**Homo sapiens DSC2, Desmocollin-2 [Q02487] (entries 1 to 212 of 425)**

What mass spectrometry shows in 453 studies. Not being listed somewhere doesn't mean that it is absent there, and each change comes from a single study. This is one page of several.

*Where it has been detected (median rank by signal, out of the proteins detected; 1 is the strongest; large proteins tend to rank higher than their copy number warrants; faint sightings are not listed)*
• gingiva | rank 91 of 1400 (1 study)
• uterine fluid | rank 140 of 2400 (1 study)
• esophagus | rank 230 of 2800 (6 studies, 120 to 1100)
• saliva | rank 100 of 530 (16 studies, middle half 76 to 160)
• cervix | rank 100 of 460 (1 study)
• organotypic epidermis | rank 400 of 6700 (1 study)
• colon goblet cells | rank 420 of 6800 (1 study)
• skin organoid epidermis | rank 430 of 7100 (1 study)
• esophageal epithelium | rank 260 of 2500 (1 study)
• buccal epithelial cells | rank 110 of 440 (1 study)
• saliva (microbial community with Homo sapiens) | rank 210 of 1200 (2 studies, 150 to 280)
• amniotic fluid | rank 250 of 1700 (2 studies, 220 to 290)
• sputum | rank 270 of 1800 (3 studies, 160 to 430)
• GP2d cells | rank 490 of 6200 (1 study)
• head and neck squamous cell carcinoma tumor | rank 600 of 9200 (1 study)
• transplanted colon organoids | rank 470 of 4700 (1 study)
• urine | rank 210 of 900 (13 studies, middle half 160 to 240)
• gingival crevicular fluid (Homo sapiens with microbial community) | rank 380 of 2500 (1 study)
• oral squamous cell carcinoma | rank 540 of 4600 (1 study)
• SEM cells | rank 720 of 8100 (1 study)
• epidermis of skin equivalent | rank 540 of 3700 (1 study)
• placenta barrier model | rank 830 of 7000 (1 study)
• amnion | rank 460 of 2100 (1 study)
• choroid plexus organoids | rank 810 of 6300 (1 study)
• epidermis | rank 390 of 1400 (2 studies, 210 to 570)
• tear fluid | rank 540 of 2700 (4 studies, 280 to 1600)
• craniopharyngioma | rank 640 of 3600 (1 study)
• stratum corneum | rank 680 of 3500 (1 study)
• sweat | rank 350 of 920 (2 studies, 340 to 350)
• aqueous humor | rank 340 of 780 (5 studies, 220 to 450)
• bronchial epithelial cells (Homo sapiens with Severe acute respiratory syndrome coronavirus 2) | rank 920 of 5400 (1 study)
• blood serum | rank 280 of 450 (1 study)
• bronchial epithelial cells (Homo sapiens with Severe acute respiratory syndrome-related coronavirus) | rank 1000 of 5400 (1 study)
• colon organoids | rank 960 of 4800 (2 studies, 620 to 1300)
• proximal colon | rank 560 of 1600 (1 study)
• oral squamous cell carcinoma tissue | rank 590 of 1700 (1 study)
• ChiPS4 cells | rank 910 of 3900 (1 study)
• cerebrospinal fluid | rank 510 of 1200 (9 studies, middle half 400 to 580)
• blood plasma | rank 420 of 750 (2 studies, 380 to 460)
• skin dermal-epidermal junction | rank 500 of 920 (1 study)
• KM12L4a cells | rank 1200 of 5600 (1 study)
• colon | rank 1100 of 4400 (6 studies, 500 to 2300)
• HSC-6 cells | rank 990 of 3200 (1 study)
• distal colon | rank 700 of 1600 (1 study)
• heart | rank 1100 of 4200 (3 studies, 1100 to 1300)
• tonsil | rank 1100 of 3600 (2 studies, 620 to 1500)
• embryo | rank 620 of 1200 (1 study)
• tumor interstitial fluid | rank 850 of 2200 (1 study)
• gingival crevicular fluid | rank 530 of 880 (1 study)
• N/TERT-1 keratinocytes | rank 1500 of 6900 (1 study)
• terminal ileum | rank 720 of 1500 (1 study)
• RS4;11 cells | rank 1400 of 5800 (1 study)
• intestine | rank 920 of 2400 (2 studies, 840 to 1000)
• semen | rank 680 of 1300 (2 studies, 380 to 970)
• colorectal adenoma | rank 1500 of 6300 (2 studies, 860 to 2200)
• HaCaT cells (Homo sapiens with Human alphaherpesvirus 1) | rank 1500 of 5800 (1 study)
• bronchoalveolar lavage fluid | rank 850 of 1900 (2 studies, 830 to 870)
• 293T cells | rank 1700 of 7600 (1 study)
• iPSC-derived cardioids | rank 1300 of 4600 (1 study)
• 293T cells (Homo sapiens with Severe acute respiratory syndrome coronavirus 2) | rank 1700 of 7600 (1 study)
• Caco-2 cells | rank 1600 of 6300 (2 studies)
• iPSC-derived cardiac cells | rank 1700 of 6800 (1 study)
• tear fluid and conjunctival cells | rank 670 of 1100 (1 study)
• pancreatic duct-like organoids | rank 1500 of 5200 (2 studies, 1300 to 1600)
• OCI-AML2 cells | rank 1600 of 6100 (1 study)
• interventricular septum | rank 1500 of 5400 (1 study)
• nasal mucosa | rank 1300 of 4000 (1 study)
• jejunal enteroids | rank 1700 of 6700 (1 study)
• epidermal keratinocytes | rank 1200 of 3400 (2 studies, 980 to 1500)
• right atrial appendage | rank 1300 of 3900 (1 study)
• nasal secretions | rank 800 of 1400 (1 study)
• intestinal organoid monolayers (Homo sapiens with microbial community) | rank 1700 of 6300 (1 study)
• PLB-985 cells | rank 1700 of 5900 (1 study)
• colon mucosa | rank 1300 of 3700 (4 studies, 1000 to 1600)
• kidney organoids | rank 1300 of 3500 (1 study)
• maternal-fetal contact region | rank 780 of 1200 (1 study)
• ovarian carcinoma | rank 1500 of 4400 (1 study)
• jejunal mucosa | rank 1800 of 6400 (1 study)
• HaCaT cells | rank 1900 of 7100 (4 studies, 1500 to 2800)
• KG-1a cells | rank 1800 of 6000 (1 study)
• SKM-1 cells | rank 1800 of 6000 (1 study)
• ACH-3P cells | rank 1200 of 2600 (1 study)
• pancreatic tumor | rank 2100 of 8200 (2 studies, 1600 to 2700)
• HEL92.1.7 cells | rank 1800 of 5800 (1 study)
• prostate cancer organoids | rank 2000 of 7100 (1 study)
• left ventricle | rank 1700 of 5000 (5 studies, 1600 to 2900)
• heart left ventricle | rank 1800 of 5500 (3 studies, 1600 to 2500)
• prostate cancer cells | rank 1100 of 2000 (1 study)
• NCI-H1568 cells | rank 2000 of 7200 (1 study)
• skin | rank 1400 of 3400 (9 studies, middle half 590 to 2200)
• colorectal cancer organoids | rank 1900 of 6200 (3 studies, 1100 to 3200)
• Calu-3 cells (Homo sapiens with Severe acute respiratory syndrome coronavirus 2) | rank 2100 of 7400 (4 studies, 1300 to 3400)
• LS1034 cells | rank 2200 of 7900 (1 study)
• trophoblast stem cells | rank 1800 of 5200 (2 studies, 410 to 3200)
• D283 Med cells | rank 2500 of 9600 (1 study)
• jejunal enterocytes | rank 2000 of 6200 (1 study)
• bronchial epithelial cells | rank 1800 of 4600 (2 studies, 960 to 2600)
• ileum | rank 1600 of 3500 (1 study)
• PL-21 cells | rank 2000 of 5700 (1 study)
• EOL-1 cells | rank 2000 of 5900 (1 study)
• ML-2 cells | rank 2000 of 5800 (1 study)
• enteroids | rank 2100 of 6300 (1 study)
• embryonic stem cells | rank 2400 of 8100 (4 studies, 2100 to 4400)
• stem cell-derived islets | rank 1900 of 4700 (1 study)
• ovarian tumor | rank 2300 of 7300 (3 studies, 1800 to 3400)
• embryoid bodies | rank 2300 of 7200 (1 study)
• gastric cancer cell lines | rank 2400 of 7500 (1 study)
• HPAF-II cells | rank 1700 of 3800 (2 studies, 1200 to 2300)
• breast | rank 2100 of 5900 (3 studies, 1300 to 5100)
• HL-60 cells | rank 2100 of 5700 (1 study)
• Huh7 cells (Homo sapiens with Severe acute respiratory syndrome coronavirus 2) | rank 2200 of 5900 (2 studies)
• luminal progenitor cells | rank 2200 of 5800 (1 study)
• Calu-3 cells | rank 2400 of 7400 (2 studies, 1600 to 3300)
• lung | rank 2300 of 6700 (4 studies, 1200 to 4300)
• H441 cells | rank 2100 of 5500 (2 studies, 1900 to 2400)
• Caco-2 cells (Homo sapiens with Severe acute respiratory syndrome coronavirus 2) | rank 2300 of 6300 (2 studies, 1700 to 2900)
• pancreas | rank 2100 of 5400 (2 studies, 1800 to 2500)
• nasal epithelium ALI culture | rank 1900 of 4300 (1 study)
• HEK293 cells | rank 2500 of 7100 (17 studies, middle half 2100 to 3500)
• intestinal epithelial cell monolayers | rank 2200 of 5500 (1 study)
• Kasumi-1 cells | rank 2300 of 5900 (1 study)
• SW48 cells | rank 1800 of 3400 (1 study)
• myocardium | rank 1600 of 2800 (1 study)
• AGS cells | rank 2200 of 5300 (3 studies, 1800 to 4800)
• A549-ACE2 cells | rank 2200 of 5100 (1 study)
• KG-1 cells | rank 2400 of 6000 (1 study)
• tumor | rank 2400 of 6200 (1 study)
• SW620 cells | rank 2800 of 7900 (1 study)
• pancreatic tumor epithelium | rank 1800 of 3200 (1 study)
• DLD-1 cells | rank 2100 of 4600 (3 studies, 1700 to 2800)
• prostate | rank 1600 of 2500 (3 studies, 1200 to 3200)
• pancreatic neuroendocrine neoplasm | rank 2600 of 7000 (1 study)
• SCC-25 cells | rank 1800 of 3300 (1 study)
• melanoma | rank 2500 of 6100 (2 studies, 2400 to 2600)
• Capan-2 cells | rank 1900 of 3700 (2 studies, 1600 to 2200)
• iPSC-derived myoblasts | rank 2400 of 5700 (1 study)
• placental villi | rank 1800 of 3200 (1 study)
• metastatic pancreatic ductal adenocarcinoma tumor | rank 2700 of 7000 (1 study)
• breast tumor | rank 2400 of 5400 (2 studies, 970 to 3700)
• KM12 cells | rank 2400 of 5500 (2 studies, 2300 to 2400)
• colorectal tumor | rank 1800 of 3300 (3 studies, 1400 to 1900)
• LNCaP cells | rank 2500 of 6000 (5 studies, 2200 to 4200)
• LS174T cells | rank 2200 of 4700 (2 studies, 1700 to 2800)
• OCI-AML3 cells | rank 2600 of 6000 (1 study)
• Huh7 cells (Homo sapiens with SARS coronavirus) | rank 2600 of 6500 (1 study)
• limbal epithelial stem cells | rank 2100 of 4100 (1 study)
• iPSC-derived astrocytes (Homo sapiens with JC polyomavirus) | rank 2900 of 7600 (1 study)
• Huh7 cells | rank 2800 of 7400 (8 studies, middle half 1900 to 5000)
• BT-474 cells | rank 3000 of 8000 (2 studies, 2800 to 3100)
• nasal epithelium ALI culture (Homo sapiens with Severe acute respiratory syndrome coronavirus 2) | rank 2200 of 4300 (1 study)
• OVCAR-3 cells | rank 3100 of 8700 (2 studies, 2200 to 4000)
• placental villi (Homo sapiens with Zika virus) | rank 1900 of 3200 (1 study)
• SIG-M5 cells | rank 2600 of 5800 (1 study)
• EBC-1 cells | rank 2800 of 7100 (1 study)
• A549-ACE2 cells (Homo sapiens with Severe acute respiratory syndrome coronavirus 2) | rank 2400 of 5200 (1 study)
• PEO1 cells | rank 2700 of 6300 (1 study)
• VCaP cells | rank 2900 of 7100 (1 study)
• iPSC-derived cardiomyocytes | rank 2700 of 6300 (4 studies, 2200 to 3500)
• Mono-Mac-6 cells | rank 2700 of 6000 (1 study)
• HCT116 cells | rank 2800 of 6500 (16 studies, middle half 2400 to 3400)
• pancreatic islets | rank 2400 of 4700 (3 studies, 2200 to 3900)
• KYSE-270 cells | rank 3200 of 8300 (1 study)
• hESC-derived organoids | rank 3000 of 7200 (1 study)
• NB4 cells | rank 2800 of 6000 (1 study)
• bile duct | rank 2400 of 4600 (1 study)
• TT cells | rank 3300 of 8100 (1 study)
• left ventricle myocardium | rank 1900 of 2800 (1 study)
• HEK293T cells (Homo sapiens with Severe acute respiratory syndrome coronavirus 2) | rank 2700 of 5200 (1 study)
• MCF10A cells | rank 3200 of 7200 (5 studies, 1100 to 4200)
• NCI-H2030 cells | rank 2700 of 5000 (1 study)
• cerebral organoids | rank 2600 of 4700 (2 studies, 1800 to 3400)
• exocrine pancreas | rank 2900 of 5800 (2 studies, 2600 to 3300)
• cardiac organoids | rank 2700 of 5000 (2 studies, 2200 to 3200)
• HEK293T cells | rank 2900 of 5800 (9 studies, middle half 2400 to 4100)
• KM12SM cells | rank 3200 of 6700 (1 study)
• granulosa cells | rank 2800 of 5200 (2 studies, 2600 to 2900)
• MDA-MB-468 cells | rank 3200 of 6700 (3 studies, 2300 to 3300)
• HPNE cells | rank 2800 of 4900 (1 study)
• cortical organoids | rank 3100 of 6100 (1 study)
• KBM-7 cells | rank 3500 of 7500 (1 study)
• THP-1 cells | rank 3200 of 6600 (2 studies, 2100 to 4400)
• Huh7 cells (Homo sapiens with MERS coronavirus) | rank 3300 of 6900 (1 study)
• U-937 cells | rank 3000 of 5800 (1 study)
• Ishikawa cells | rank 3300 of 6800 (1 study)
• MIA PaCa-2 cells | rank 3000 of 5500 (2 studies, 2600 to 3300)
• liver spheroids | rank 3100 of 5900 (1 study)
• LS180 cells | rank 4300 of 11000 (1 study)
• AsPC-1 cells | rank 3300 of 6700 (1 study)
• NIH:OVCAR-3 cells | rank 2900 of 4900 (1 study)
• urothelial cells (Homo sapiens with BK polyomavirus) | rank 3600 of 7500 (1 study)
• SKOV3-IP1 cells | rank 3300 of 6300 (1 study)
• DAOY cells | rank 3500 of 7000 (1 study)
• synovial fibroblasts | rank 3200 of 6000 (1 study)
• KM12C cells | rank 3500 of 6800 (1 study)
• urothelial cells | rank 3700 of 7500 (1 study)
• HT-29 cells | rank 3800 of 8300 (4 studies, 1400 to 4700)
• lung tumor | rank 3200 of 5700 (4 studies, 2100 to 4300)
• blastocyst | rank 3200 of 5800 (1 study)
• liver | rank 3000 of 4900 (7 studies, 180 to 3800)
• SW480 cells | rank 3500 of 6500 (2 studies, 3400 to 3600)
• pancreatic stroma | rank 3100 of 5300 (1 study)
• urinary bladder | rank 2900 of 4600 (1 study)
• BeWo b30 cells | rank 2700 of 4000 (1 study)
• rectal cancer | rank 2800 of 4000 (1 study)
• patient-derived tumoroids | rank 3600 of 6600 (1 study)
• OCI-AML5 cells | rank 3400 of 5900 (1 study)
• stem cell-derived cerebral organoids | rank 3300 of 5600 (1 study)
• ARPE-19 cells | rank 4000 of 8300 (1 study)
• exocrine pancreas parenchyma | rank 3400 of 5900 (1 study)
• HepG2 cells | rank 4000 of 7800 (11 studies, middle half 3300 to 4800)
• proximal tubular epithelial cells | rank 3600 of 6400 (1 study)
• MCF7 cells | rank 3700 of 6600 (3 studies, 2100 to 4400)